LOC100801609 (Ornithine aminotransferase) in Glycine max [I1KRV5]

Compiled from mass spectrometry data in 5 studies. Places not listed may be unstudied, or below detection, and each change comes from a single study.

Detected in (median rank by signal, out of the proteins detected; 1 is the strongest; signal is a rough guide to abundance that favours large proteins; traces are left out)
- root — #910 of 5500 (1 study)
- radicle — #1200 of 3100 (1 study)
- seed — #2200 of 3500 (1 study)
- alternative protein food — #2700 of 4300 (1 study)
- leaf — #4100 of 7200 (1 study)